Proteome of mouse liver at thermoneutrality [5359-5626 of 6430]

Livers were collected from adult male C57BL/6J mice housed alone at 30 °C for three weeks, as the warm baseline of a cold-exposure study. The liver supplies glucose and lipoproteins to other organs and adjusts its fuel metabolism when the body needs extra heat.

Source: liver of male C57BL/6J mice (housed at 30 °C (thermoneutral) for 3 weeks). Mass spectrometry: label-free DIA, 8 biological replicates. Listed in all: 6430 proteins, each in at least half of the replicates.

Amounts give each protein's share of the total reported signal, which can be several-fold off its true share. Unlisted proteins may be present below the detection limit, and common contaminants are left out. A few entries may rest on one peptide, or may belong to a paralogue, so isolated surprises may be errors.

5359. Tsc1 – Hamartin [Q9EP53] — 3.3 ppm
5360. Wipf3 – WAS/WASL-interacting protein family member 3 [P0C7L0] — 3.3 ppm
5361. Armc8 – Armadillo repeat-containing protein 8 [Q9DBR3] — 3.3 ppm
5362. Cybc1 – Cytochrome b-245 chaperone 1 [Q3TYS2] — 3.3 ppm
5363. Rnf2 – E3 ubiquitin-protein ligase RING2 [Q9CQJ4] — 3.3 ppm
5364. Riox2 – Ribosomal oxygenase 2 [Q8CD15] — 3.3 ppm
5365. Eed – Polycomb protein EED [Q921E6] — 3.2 ppm
5366. Cdkl4 – Cyclin-dependent kinase-like 4 [Q3TZA2] — 3.2 ppm
5367. Mtg1 – Mitochondrial ribosome-associated GTPase 1 [Q8R2R6] — 3.2 ppm
5368. Tent4b – Terminal nucleotidyltransferase 4B [Q68ED3] — 3.2 ppm
5369. Lmbrd2 – G-protein coupled receptor-associated protein LMBRD2 [Q8C561] — 3.2 ppm
5370. Ltv1 – Protein LTV1 homolog [Q6NSQ7] — 3.2 ppm
5371. Ptcd1 – Pentatricopeptide repeat-containing protein 1, mitochondrial [Q8C2E4] — 3.2 ppm
5372. Pxk – PX domain-containing protein kinase-like protein [Q8BX57] — 3.2 ppm
5373. Gab1 – GRB2-associated-binding protein 1 [Q9QYY0] — 3.2 ppm
5374. Dgat2 – Diacylglycerol O-acyltransferase 2 [Q9DCV3] — 3.2 ppm
5375. Crygn – Gamma-crystallin N [Q8VHL5] — 3.2 ppm
5376. Ncf2 – Neutrophil cytosol factor 2 [O70145] — 3.2 ppm
5377. Nrp1 – Neuropilin-1 [P97333] — 3.2 ppm
5378. Phax – Phosphorylated adapter RNA export protein [Q9JJT9] — 3.2 ppm
5379. Esf1 – ESF1 homolog [Q3V1V3] — 3.2 ppm
5380. Map2k5 – Dual specificity mitogen-activated protein kinase kinase 5 [Q9WVS7] — 3.2 ppm
5381. Pno1 – RNA-binding protein PNO1 [Q9CPS7] — 3.2 ppm
5382. Mapk10/Mapk8/Mapk9 – Mitogen-activated protein kinase 10 [Q61831] — 3.2 ppm
5383. Ranbp9 – Ran-binding protein 9 [P69566] — 3.2 ppm
5384. Uimc1 – BRCA1-A complex subunit RAP80 [Q5U5Q9] — 3.2 ppm
5385. Dnajc24 – DnaJ homolog subfamily C member 24 [Q91ZF0] — 3.2 ppm
5386. St3gal3 – CMP-N-acetylneuraminate-beta-1,4-galactoside alpha-2,3-sialyltransferase [P97325] — 3.2 ppm
5387. Taf9 – Transcription initiation factor TFIID subunit 9 [Q8VI33] — 3.2 ppm
5388. Usp46 – Ubiquitin carboxyl-terminal hydrolase 46 [P62069] — 3.2 ppm
5389. Caap1 – Caspase activity and apoptosis inhibitor 1 [Q8VDY9] — 3.2 ppm
5390. Tmem102 – Transmembrane protein 102 [Q3UPR7] — 3.2 ppm
5391. Hhex – Hematopoietically-expressed homeobox protein Hhex [P43120] — 3.2 ppm
5392. Tm6sf2 – Transmembrane 6 superfamily member 2 [Q8R1J1] — 3.2 ppm
5393. Trex1 – Three-prime repair exonuclease 1 [Q91XB0] — 3.2 ppm
5394. Fgl1 – Fibrinogen-like protein 1 [Q71KU9] — 3.2 ppm
5395. Clec1b – C-type lectin domain family 1 member B [Q9JL99] — 3.2 ppm
5396. Fuca1 – Tissue alpha-L-fucosidase [Q99LJ1] — 3.2 ppm
5397. Rin3 – Ras and Rab interactor 3 [P59729] — 3.2 ppm
5398. Stx2 – Syntaxin-2 [Q00262] — 3.2 ppm
5399. Znf524 – Zinc finger protein 524 [Q9D0B1] — 3.2 ppm
5400. Gngt2 – Guanine nucleotide-binding protein G(I)/G(S)/G(O) subunit gamma-T2 [Q61017] — 3.2 ppm
5401. Mst1 – Hepatocyte growth factor-like protein [P26928] — 3.2 ppm
5402. Noc2l – Nucleolar complex protein 2 homolog [Q9WV70] — 3.2 ppm
5403. Nt5dc3 – 5'-nucleotidase domain-containing protein 3 [Q3UHB1] — 3.2 ppm
5404. Wtip/Limd1 – Wilms tumor protein 1-interacting protein [Q7TQJ8] — 3.2 ppm
5405. Bmal1 – Basic helix-loop-helix ARNT-like protein 1 [Q9WTL8] — 3.1 ppm
5406. Fyb2 – FYN-binding protein 2 [A2A995] — 3.1 ppm
5407. Mndal/Ifi204 – Myeloid cell nuclear differentiation antigen-like protein [D0QMC3] — 3.1 ppm
5408. Klhl25 – Kelch-like protein 25 [Q8R2P1] — 3.1 ppm
5409. Znf148 – Zinc finger protein 148 [Q61624] — 3.1 ppm
5410. Crtc1 – CREB-regulated transcription coactivator 1 [Q68ED7] — 3.1 ppm
5411. B3GNT2 – N-acetyllactosaminide beta-1,3-N-acetylglucosaminyltransferase 2 [Q9Z222] — 3.1 ppm
5412. Rcl1 – RNA 3'-terminal phosphate cyclase-like protein [Q9JJT0] — 3.1 ppm
5413. Meaf6 – Chromatin modification-related protein MEAF6 [Q2VPQ9] — 3.1 ppm
5414. Habp2 – Factor VII-activating protease [Q8K0D2] — 3.1 ppm
5415. Plekhg3 – Pleckstrin homology domain-containing family G member 3 [Q4VAC9] — 3.1 ppm
5416. Rprd1a/Rprd1b – Regulation of nuclear pre-mRNA domain-containing protein 1A [Q8VDS4] — 3.1 ppm
5417. Stim2 – Stromal interaction molecule 2 [P83093] — 3.1 ppm
5418. Wiz – Protein Wiz [O88286] — 3.1 ppm
5419. Ahr – Aryl hydrocarbon receptor [P30561] — 3.1 ppm
5420. Ash2l – Set1/Ash2 histone methyltransferase complex subunit ASH2 [Q91X20] — 3.1 ppm
5421. Ttll11 – Tubulin polyglutamylase TTLL11 [A4Q9F4] — 3.1 ppm
5422. Krr1 – KRR1 small subunit processome component homolog [Q8BGA5] — 3.1 ppm
5423. Ap5z1 – AP-5 complex subunit zeta-1 [Q3U829] — 3.1 ppm
5424. Cdk2ap1 – Cyclin-dependent kinase 2-associated protein 1 [O35207] — 3.1 ppm
5425. Lpl – Lipoprotein lipase [P11152] — 3.1 ppm
5426. Wdr12 – Ribosome biogenesis protein WDR12 [Q9JJA4] — 3.1 ppm
5427. Stap2 – Signal-transducing adaptor protein 2 [Q8R0L1] — 3.1 ppm
5428. Rbm33 – RNA-binding protein 33 [Q9CXK9] — 3.1 ppm
5429. Ctcf – Transcriptional repressor CTCF [Q61164] — 3.1 ppm
5430. Dcaf1 – DDB1- and CUL4-associated factor 1 [Q80TR8] — 3.1 ppm
5431. Hmgn1 – Non-histone chromosomal protein HMG-14 [P18608] — 3.1 ppm
5432. Exosc2 – Exosome complex component RRP4 [Q8VBV3] — 3.1 ppm
5433. Me2 – NAD-dependent malic enzyme, mitochondrial [Q99KE1] — 3.1 ppm
5434. Ap3s2 – AP-3 complex subunit sigma-2 [Q8BSZ2] — 3.1 ppm
5435. Maea – E3 ubiquitin-protein transferase MAEA [Q4VC33] — 3.1 ppm
5436. Cdkal1 – Threonylcarbamoyladenosine tRNA methylthiotransferase [Q91WE6] — 3.1 ppm
5437. Gtf3c2 – General transcription factor 3C polypeptide 2 [Q8BL74] — 3.1 ppm
5438. Ttc9c – Tetratricopeptide repeat protein 9C [Q810A3] — 3.1 ppm
5439. Q9CWU4 – UPF0690 protein C1orf52 homolog — 3.1 ppm
5440. Ngdn – Neuroguidin [Q9DB96] — 3.1 ppm
5441. Ggps1 – Geranylgeranyl pyrophosphate synthase [Q9WTN0] — 3.1 ppm
5442. Rnf135 – E3 ubiquitin-protein ligase RNF135 [Q9CWS1] — 3.1 ppm
5443. Focad – Focadhesin [A2AKG8] — 3.1 ppm
5444. Golga1 – Golgin subfamily A member 1 [Q9CW79] — 3.1 ppm
5445. Marchf6 – E3 ubiquitin-protein ligase MARCHF6 [Q6ZQ89] — 3.1 ppm
5446. Sdhaf1 – Succinate dehydrogenase assembly factor 1, mitochondrial [Q3U276] — 3.1 ppm
5447. Akt1 – RAC-alpha serine/threonine-protein kinase [P31750] — 3.1 ppm
5448. Cdk13 – Cyclin-dependent kinase 13 [Q69ZA1] — 3.1 ppm
5449. Evl – Ena/VASP-like protein [P70429] — 3.1 ppm
5450. Agpat5 – 1-acyl-sn-glycerol-3-phosphate acyltransferase epsilon [Q9D1E8] — 3.1 ppm
5451. Wfs1 – Wolframin [P56695] — 3.1 ppm
5452. Rrp9 – U3 small nucleolar RNA-interacting protein 2 [Q91WM3] — 3.1 ppm
5453. Ints5 – Integrator complex subunit 5 [Q8CHT3] — 3 ppm
5454. Rcbtb2 – RCC1 and BTB domain-containing protein 2 [Q99LJ7] — 3 ppm
5455. Ap4e1 – AP-4 complex subunit epsilon-1 [Q80V94] — 3 ppm
5456. Fkbp9 – Peptidyl-prolyl cis-trans isomerase FKBP9 [Q9Z247] — 3 ppm
5457. P04945 – Ig kappa chain V-VI region NQ2-6.1 — 3 ppm
5458. Rrp1b – Ribosomal RNA processing protein 1 homolog B [Q91YK2] — 3 ppm
5459. Dpp8 – Dipeptidyl peptidase 8 [Q80YA7] — 3 ppm
5460. Snupn – Snurportin-1 [Q80W37] — 3 ppm
5461. Lrrc41 – Leucine-rich repeat-containing protein 41 [Q8K1C9] — 3 ppm
5462. Sdc3 – Syndecan-3 [Q64519] — 3 ppm
5463. Celsr3 – Cadherin EGF LAG seven-pass G-type receptor 3 [Q91ZI0] — 3 ppm
5464. Itfg2 – KICSTOR complex protein ITFG2 [Q91WI7] — 3 ppm
5465. App – Amyloid-beta precursor protein [P12023] — 3 ppm
5466. Igfbp1 – Insulin-like growth factor-binding protein 1 [P47876] — 3 ppm
5467. Was – Actin nucleation-promoting factor WAS [P70315] — 3 ppm
5468. Nat9 – Alpha/beta-tubulin-N-acetyltransferase 9 [Q3UG98] — 3 ppm
5469. Yif1a – Protein YIF1A [Q91XB7] — 3 ppm
5470. Myo5b – Unconventional myosin-Vb [P21271] — 3 ppm
5471. Hsdl1 – Inactive hydroxysteroid dehydrogenase-like protein 1 [Q8BTX9] — 3 ppm
5472. Cfp – Properdin [P11680] — 3 ppm
5473. Ccdc127 – Coiled-coil domain-containing protein 127 [Q3TC33] — 3 ppm
5474. Clcn7 – H(+)/Cl(-) exchange transporter 7 [O70496] — 3 ppm
5475. Fchsd2 – F-BAR and double SH3 domains protein 2 [Q3USJ8] — 2.9 ppm
5476. Ston1 – Stonin-1 [Q8CDJ8] — 2.9 ppm
5477. Slc12a4 – Solute carrier family 12 member 4 [Q9JIS8] — 2.9 ppm
5478. Nudt16l1 – Tudor-interacting repair regulator protein [Q8VHN8] — 2.9 ppm
5479. Enpp5 – Ectonucleotide pyrophosphatase/phosphodiesterase family member 5 [Q9EQG7] — 2.9 ppm
5480. Mettl6 – tRNA N(3)-cytidine methyltransferase METTL6 [Q8BVH9] — 2.9 ppm
5481. Ptpn2 – Tyrosine-protein phosphatase non-receptor type 2 [Q06180] — 2.9 ppm
5482. Atp9a – Probable phospholipid-transporting ATPase IIA [O70228] — 2.9 ppm
5483. Dnajc28 – DnaJ homolog subfamily C member 28 [Q8VCE1] — 2.9 ppm
5484. Pomt1 – Protein O-mannosyl-transferase 1 [Q8R2R1] — 2.9 ppm
5485. Patl1 – Protein PAT1 homolog 1 [Q3TC46] — 2.9 ppm
5486. Rab19 – Ras-related protein Rab-19 [P35294] — 2.9 ppm
5487. Ccdc50 – Coiled-coil domain-containing protein 50 [Q810U5] — 2.9 ppm
5488. Pfkp – ATP-dependent 6-phosphofructokinase, platelet type [Q9WUA3] — 2.9 ppm
5489. Polr1g – DNA-directed RNA polymerase I subunit RPA34 [Q76KJ5] — 2.9 ppm
5490. Vps41 – Vacuolar protein sorting-associated protein 41 homolog [Q5KU39] — 2.9 ppm
5491. Tbc1d10b – TBC1 domain family member 10B [Q8BHL3] — 2.9 ppm
5492. Sfr1 – Swi5-dependent recombination DNA repair protein 1 homolog [Q8BP27] — 2.9 ppm
5493. Bhmt2 – S-methylmethionine--homocysteine S-methyltransferase BHMT2 [Q91WS4] — 2.9 ppm
5494. Mbnl1 – Muscleblind-like protein 1 [Q9JKP5] — 2.9 ppm
5495. Agps – Alkyldihydroxyacetonephosphate synthase, peroxisomal [Q8C0I1] — 2.9 ppm
5496. Rhod – Rho-related GTP-binding protein RhoD [P97348] — 2.9 ppm
5497. Rrp12 – RRP12-like protein [Q6P5B0] — 2.9 ppm
5498. Golt1b – Vesicle transport protein GOT1B [Q9CR60] — 2.9 ppm
5499. Cd151 – CD151 antigen [O35566] — 2.9 ppm
5500. B3gat3 – Galactosylgalactosylxylosylprotein 3-beta-glucuronosyltransferase 3 [P58158] — 2.9 ppm
5501. Lmbrd1 – Lysosomal cobalamin transport escort protein LMBD1 [Q8K0B2] — 2.9 ppm
5502. Polr1has – RNA polymerase I subunit H [Q8R0E5] — 2.9 ppm
5503. Alg12 – Dol-P-Man:Man(7)GlcNAc(2)-PP-Dol alpha-1,6-mannosyltransferase [Q8VDB2] — 2.9 ppm
5504. Tsen34/Akap8 – tRNA-splicing endonuclease subunit Sen34 [Q8BMZ5] — 2.9 ppm
5505. Sdc2 – Syndecan-2 [P43407] — 2.9 ppm
5506. Dicer1 – Endoribonuclease Dicer [Q8R418] — 2.9 ppm
5507. Znf706 – Zinc finger protein 706 [Q9D115] — 2.9 ppm
5508. Runx2 – Runt-related transcription factor 2 [Q08775] — 2.9 ppm
5509. Sugp1 – SURP and G-patch domain-containing protein 1 [Q8CH02] — 2.9 ppm
5510. Dbn1 – Drebrin [Q9QXS6] — 2.8 ppm
5511. Postn – Periostin [Q62009] — 2.8 ppm
5512. Nbr1 – Next to BRCA1 gene 1 protein [P97432] — 2.8 ppm
5513. Ralgapb – Ral GTPase-activating protein subunit beta [Q8BQZ4] — 2.8 ppm
5514. Slc66a2 – Solute carrier family 66 member 2 [Q80XM9] — 2.8 ppm
5515. Dmac1 – Distal membrane-arm assembly complex protein 1 [Q9CQ00] — 2.8 ppm
5516. Zer1 – Protein zer-1 homolog [Q80ZJ6] — 2.8 ppm
5517. Tmem260 – Protein O-mannosyl-transferase TMEM260 [Q8BMD6] — 2.8 ppm
5518. Chd2 – Chromodomain-helicase-DNA-binding protein 2 [E9PZM4] — 2.8 ppm
5519. Sin3a – Paired amphipathic helix protein Sin3a [Q60520] — 2.8 ppm
5520. Vps51 – Vacuolar protein sorting-associated protein 51 homolog [Q3UVL4] — 2.8 ppm
5521. Man1b1 – Endoplasmic reticulum mannosyl-oligosaccharide 1,2-alpha-mannosidase [A2AJ15] — 2.8 ppm
5522. Sp3 – Transcription factor Sp3 [O70494] — 2.8 ppm
5523. Leng1 – Leukocyte receptor cluster member 1 homolog [Q9DB98] — 2.8 ppm
5524. Alg13 – UDP-N-acetylglucosamine transferase subunit ALG13 [Q9D8C3] — 2.8 ppm
5525. Ctu1 – Cytoplasmic tRNA 2-thiolation protein 1 [Q99J10] — 2.8 ppm
5526. Tbl3 – Transducin beta-like protein 3 [Q8C4J7] — 2.8 ppm
5527. Clcn2 – Chloride channel protein 2 [Q9R0A1] — 2.8 ppm
5528. Nostrin – Nostrin [Q6WKZ7] — 2.8 ppm
5529. Fam135a – Protein FAM135A [Q6NS59] — 2.8 ppm
5530. Pde8a – High affinity cAMP-specific and IBMX-insensitive 3',5'-cyclic phosphodiesterase 8A [O88502] — 2.8 ppm
5531. Zc3hc1 – Zinc finger C3HC-type protein 1 [Q80YV2] — 2.8 ppm
5532. Fam151b – Protein FAM151B [D3YUE4] — 2.8 ppm
5533. Gls – Glutaminase kidney isoform, mitochondrial [D3Z7P3] — 2.8 ppm
5534. Tubgcp2 – Gamma-tubulin complex component 2 [Q921G8] — 2.8 ppm
5535. Herc2 – E3 ubiquitin-protein ligase HERC2 [Q4U2R1] — 2.8 ppm
5536. Pcif1 – mRNA (2'-O-methyladenosine-N(6)-)-methyltransferase [P59114] — 2.8 ppm
5537. Dhrs13 – Dehydrogenase/reductase SDR family member 13 [Q5SS80] — 2.8 ppm
5538. Ccdc117 – Coiled-coil domain-containing protein 117 [Q6PB51] — 2.8 ppm
5539. Stard7 – StAR-related lipid transfer protein 7, mitochondrial [Q8R1R3] — 2.8 ppm
5540. Ceacam2 – Cell adhesion molecule CEACAM2 [Q925P2] — 2.8 ppm
5541. Ergic2 – Endoplasmic reticulum-Golgi intermediate compartment protein 2 [Q9CR89] — 2.8 ppm
5542. Smim12 – Small integral membrane protein 12 [Q78RX3] — 2.8 ppm
5543. Rfc4 – Replication factor C subunit 4 [Q99J62] — 2.7 ppm
5544. Enpp2 – Autotaxin [Q9R1E6] — 2.7 ppm
5545. Dgkz – Diacylglycerol kinase zeta [Q80UP3] — 2.7 ppm
5546. Ca5b – Carbonic anhydrase 5B, mitochondrial [Q9QZA0] — 2.7 ppm
5547. Phc3 – Polyhomeotic-like protein 3 [Q8CHP6] — 2.7 ppm
5548. Bud23 – 18S rRNA (guanine-N(7))-methyltransferase [Q9CY21] — 2.7 ppm
5549. Nsa2 – Ribosome biogenesis protein NSA2 homolog [Q9CR47] — 2.7 ppm
5550. Srpk1 – SRSF protein kinase 1 [O70551] — 2.7 ppm
5551. Fyttd1 – UAP56-interacting factor [Q91Z49] — 2.7 ppm
5552. Lurap1l – Leucine rich adaptor protein 1-like [Q8K2P1] — 2.7 ppm
5553. Ddx56 – Probable ATP-dependent RNA helicase DDX56 [Q9D0R4] — 2.7 ppm
5554. Ulk3 – Serine/threonine-protein kinase ULK3 [Q3U3Q1] — 2.7 ppm
5555. Ints6 – Integrator complex subunit 6 [Q6PCM2] — 2.7 ppm
5556. Mpeg1 – Macrophage-expressed gene 1 protein [A1L314] — 2.7 ppm
5557. Vipas39 – Spermatogenesis-defective protein 39 homolog [Q8BGQ1] — 2.7 ppm
5558. Ncoa1 – Nuclear receptor coactivator 1 [P70365] — 2.7 ppm
5559. Ark2n – Protein ARK2N [Q8BH50] — 2.7 ppm
5560. Khnyn – Protein KHNYN [Q80U38] — 2.7 ppm
5561. Ttc7a – Tetratricopeptide repeat protein 7A [Q8BGB2] — 2.7 ppm
5562. Dock8 – Dedicator of cytokinesis protein 8 [Q8C147] — 2.7 ppm
5563. Senp3 – Sentrin-specific protease 3 [Q9EP97] — 2.7 ppm
5564. Rab27a – Ras-related protein Rab-27A [Q9ERI2] — 2.7 ppm
5565. Apbb1ip – Amyloid beta A4 precursor protein-binding family B member 1-interacting protein [Q8R5A3] — 2.7 ppm
5566. Ints12 – Integrator complex subunit 12 [Q9D168] — 2.7 ppm
5567. Prorp – Mitochondrial ribonuclease P catalytic subunit [Q8JZY4] — 2.7 ppm
5568. Tmem62 – Transmembrane protein 62 [Q8BXJ9] — 2.7 ppm
5569. Syt4 – Synaptotagmin-4 [P40749] — 2.7 ppm
5570. Kdm3b – Lysine-specific demethylase 3B [Q6ZPY7] — 2.7 ppm
5571. Smpd4 – Sphingomyelin phosphodiesterase 4 [Q6ZPR5] — 2.7 ppm
5572. Ubr1 – E3 ubiquitin-protein ligase UBR1 [O70481] — 2.7 ppm
5573. Grpel2 – GrpE protein homolog 2, mitochondrial [O88396] — 2.7 ppm
5574. Prg2 – Bone marrow proteoglycan [Q61878] — 2.7 ppm
5575. Cnnm3 – Metal transporter CNNM3 [Q32NY4] — 2.7 ppm
5576. Ercc2 – General transcription and DNA repair factor IIH helicase subunit XPD [O08811] — 2.7 ppm
5577. Med10 – Mediator of RNA polymerase II transcription subunit 10 [Q9CXU0] — 2.6 ppm
5578. Ptgfrn – Prostaglandin F2 receptor negative regulator [Q9WV91] — 2.6 ppm
5579. Eepd1 – Endonuclease/exonuclease/phosphatase family domain-containing protein 1 [Q3TGW2] — 2.6 ppm
5580. Prpf18 – Pre-mRNA-splicing factor 18 [Q8BM39] — 2.6 ppm
5581. Cc2d1b – Coiled-coil and C2 domain-containing protein 1B [Q8BRN9] — 2.6 ppm
5582. Spats2 – Spermatogenesis-associated serine-rich protein 2 [Q8K1N4] — 2.6 ppm
5583. Kdelr1/Kdelr2 – ER lumen protein-retaining receptor 1 [Q99JH8] — 2.6 ppm
5584. Utp18 – U3 small nucleolar RNA-associated protein 18 homolog [Q5SSI6] — 2.6 ppm
5585. Toe1 – Target of EGR1 protein 1 [Q9D2E2] — 2.6 ppm
5586. Nol11 – Nucleolar protein 11 [Q8BJW5] — 2.6 ppm
5587. Upp1 – Uridine phosphorylase 1 [P52624] — 2.6 ppm
5588. Crtc3 – CREB-regulated transcription coactivator 3 [Q91X84] — 2.6 ppm
5589. Dram2 – DNA damage-regulated autophagy modulator protein 2 [Q9CR48] — 2.6 ppm
5590. Wdr6 – tRNA (34-2'-O)-methyltransferase regulator WDR6 [Q99ME2] — 2.6 ppm
5591. Nedd4l – E3 ubiquitin-protein ligase NEDD4-like [Q8CFI0] — 2.6 ppm
5592. Depdc7 – DEP domain-containing protein 7 [Q91WS7] — 2.6 ppm
5593. Snx30 – Sorting nexin-30 [Q8CE50] — 2.6 ppm
5594. Cdip1 – Cell death-inducing p53-target protein 1 [Q9DB75] — 2.6 ppm
5595. Eif4enif1 – Eukaryotic translation initiation factor 4E transporter [Q9EST3] — 2.6 ppm
5596. Tram2 – Translocating chain-associated membrane protein 2 [Q924Z5] — 2.6 ppm
5597. Gbp2 – Guanylate-binding protein 2 [Q9Z0E6] — 2.6 ppm
5598. Nfkbib – NF-kappa-B inhibitor beta [Q60778] — 2.6 ppm
5599. Ddx49 – Probable ATP-dependent RNA helicase DDX49 [Q4FZF3] — 2.6 ppm
5600. Abcc9 – ATP-binding cassette sub-family C member 9 [P70170] — 2.6 ppm
5601. Slc3a1 – Amino acid transporter heavy chain SLC3A1 [Q91WV7] — 2.6 ppm
5602. Inip – SOSS complex subunit C [Q3TXT3] — 2.6 ppm
5603. Znf281 – Zinc finger protein 281 [Q99LI5] — 2.6 ppm
5604. Lrch1 – Leucine-rich repeat and calponin homology domain-containing protein 1 [P62046] — 2.6 ppm
5605. Pcf11 – Pre-mRNA cleavage complex 2 protein Pcf11 [G3X9Z4] — 2.5 ppm
5606. Spty2d1 – Protein SPT2 homolog [Q68FG3] — 2.5 ppm
5607. Kctd9 – BTB/POZ domain-containing protein KCTD9 [Q80UN1] — 2.5 ppm
5608. Zfp91 – E3 ubiquitin-protein ligase ZFP91 [Q62511] — 2.5 ppm
5609. Pygm – Glycogen phosphorylase, muscle form [Q9WUB3] — 2.5 ppm
5610. Slc17a5 – Sialin [Q8BN82] — 2.5 ppm
5611. Fnbp4 – Formin-binding protein 4 [Q6ZQ03] — 2.5 ppm
5612. Secisbp2l – Selenocysteine insertion sequence-binding protein 2-like [Q6A098] — 2.5 ppm
5613. Icam2 – Intercellular adhesion molecule 2 [P35330] — 2.5 ppm
5614. Mars2 – Methionine--tRNA ligase, mitochondrial [Q499X9] — 2.5 ppm
5615. Nsun6 – tRNA (cytosine(72)-C(5))-methyltransferase NSUN6 [Q7TS68] — 2.5 ppm
5616. Gpat3/Gpat4 – Glycerol-3-phosphate acyltransferase 3 [Q8C0N2] — 2.5 ppm
5617. Tex10 – Testis-expressed protein 10 [Q3URQ0] — 2.5 ppm
5618. Gng11 – Guanine nucleotide-binding protein G(I)/G(S)/G(O) subunit gamma-11 [P61953] — 2.5 ppm
5619. Mbd3 – Methyl-CpG-binding domain protein 3 [Q9Z2D8] — 2.5 ppm
5620. Znf830 – Zinc finger protein 830 [Q8R1N0] — 2.5 ppm
5621. Maged1 – Melanoma-associated antigen D1 [Q9QYH6] — 2.5 ppm
5622. Zdhhc13 – Palmitoyltransferase ZDHHC13 [Q9CWU2] — 2.5 ppm
5623. Angel2 – Protein angel homolog 2 [Q8K1C0] — 2.5 ppm
5624. Pikfyve – 1-phosphatidylinositol 3-phosphate 5-kinase [Q9Z1T6] — 2.5 ppm
5625. Dhx32 – Putative pre-mRNA-splicing factor ATP-dependent RNA helicase DHX32 [Q8BZS9] — 2.5 ppm
5626. Ip6k1 – Inositol hexakisphosphate kinase 1 [Q6PD10] — 2.5 ppm